Low-density chloroplast membranes compared with thylakoid membranes in Chlamydomonas reinhardtii

Chlamydomonas reinhardtii chloroplasts contain two kinds of membrane: a low-density membrane thought to serve as a platform for early steps of chloroplast translation, and the thylakoids, which carry the photosynthetic complexes. Low-density membranes from cells grown with ordinary 14N ammonium were mixed with thylakoids from cells grown with 15N ammonium. The two membrane types were then compared in the same mass spectrometry runs.

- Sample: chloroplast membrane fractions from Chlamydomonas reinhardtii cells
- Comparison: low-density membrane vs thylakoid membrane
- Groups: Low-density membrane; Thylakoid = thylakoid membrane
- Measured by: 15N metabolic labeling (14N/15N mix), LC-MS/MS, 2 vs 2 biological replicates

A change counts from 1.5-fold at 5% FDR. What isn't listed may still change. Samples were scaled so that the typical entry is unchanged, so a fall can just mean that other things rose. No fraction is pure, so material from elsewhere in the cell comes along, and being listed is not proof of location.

Of 132 proteins tested, 19 were higher and 25 lower in “Low-density membrane” than in “Thylakoid”.

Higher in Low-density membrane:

| Gene name | Description | Fold change |
| --- | --- | --- |
| ALDCHL | Fructose-bisphosphate aldolase 1, chloroplastic | 94x |
| FAP355 | Histone-like Flagellar Associated protein | 84x |
| FAP | Fatty acid photodecarboxylase, chloroplastic | 67x |
| LCI5 | Low-CO2-inducible protein | 57x |
| Lci5 | LCI5 | 57x |
| rbcL | Ribulose bisphosphate carboxylase large chain | 51x |
| RBCS1 | Ribulose bisphosphate carboxylase small subunit, chloroplastic 1 | 38x |
| ACC1 | Acetyl-CoA carboxylase | 33x |
| BCX1 | acetyl-coa carboxylase beta-carboxyltransferase subunit of plastidic multimeric ACCase | 26x |
| CSP41a | Chloroplast stem-loop-binding protein CSP41a | 25x |
| CSP41b | 38 kDa ribosome-associated protein Rap38 | 20x |
| VIPP1 | Chloroplast vesicle-inducing protein in plastids 1 | 10x |
| NADP-mdh | NADP-malate dehydrogenase | 6.5x |
| A8J4Z5 | predicted protein | 6.3x |
| RB38 | RNA-binding protein/ translational activationin the chloroplast RB38/RBP40 | 5.8x |
| cpn60C | mitochondrial chaperonin 60 | 5x |
| RPS2 | 40S cytoplasmic Ribosomal protein uS5 (S2) | 4.5x |
| PRPL1 | 50S plastid ribosomal protein uL1c | 3.6x |
| RPS16 | 40S cytoplasmic Ribosomal protein uS9 (S16) | 3.6x |

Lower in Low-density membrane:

| Gene | Name | Fold change |
| --- | --- | --- |
| Lhcb3 | Chlorophyll a-b binding protein, chloroplastic | 350x |
| lhcb5 | Chlorophyll a-b binding protein, chloroplastic | 150x |
| LHCA7 | Chlorophyll a-b binding protein, chloroplastic | 86x |
| LhcII-3 | Chlorophyll a-b binding protein, chloroplastic | 73x |
| LhcI-3 | Chlorophyll a-b binding protein, chloroplastic | 68x |
| LhcI-5 | Chlorophyll a-b binding protein, chloroplastic | 58x |
| petC | Cytochrome b6-f complex iron-sulfur subunit, chloroplastic | 56x |
| LHCBM4 | Chlorophyll a-b binding protein, chloroplastic | 48x |
| LhcII-1.3 | Chlorophyll a-b binding protein, chloroplastic | 45x |
| Lhcb4 | Chlorophyll a-b binding protein CP29 | 37x |
| psbA | Photosystem II protein D1 | 37x |
| cop | Chlamyopsin 2 | 31x |
| atpF | ATP synthase subunit b, chloroplastic | 27x |
| VDAC2 | Voltage-dependent anion-selective channel protein | 27x |
| psbD | Photosystem II D2 protein | 25x |
| PSAF | Photosystem I reaction center subunit III, chloroplastic | 17x |
| LHCSR3.2 | Chlorophyll a-b binding protein, chloroplastic | 15x |
| TEF14 | thylakoid lumenal protein PSII high-light maintenance | 14x |
| TUBB1 | Tubulin beta-1/beta-2 chain | 12x |
| PGRL1 | Proton-gradient related-like | 11x |
| ATPF2 | ATP synthase subunit b', chloroplastic | 7x |
| A8I6C1 | predicted protein | 6.8x |
| ATPvA1 | vacuolar ATP synthase, subunit A | 5.6x |
| ANR1 | Anaerobiosis-Related protein 1 | 4.2x |
| RPL27 | 60S cytoplasmic Ribosomal protein eL27 (L27) | 3.2x |

Proteins higher in the low-density membrane include Rubisco subunits, stromal enzymes such as aldolase and NADP-malate dehydrogenase, acetyl-CoA carboxylase subunits, and the ribosome-associated CSP41a and CSP41b, together with VIPP1 and the translation factor RB38. Light-harvesting proteins, the photosystem II reaction-centre proteins D1 and D2, the Rieske protein and PGRL1 are strongly enriched in thylakoids. The low-density membrane was always the unlabelled sample and the thylakoids always the labelled one, and stromal proteins may co-purify with the lighter fraction.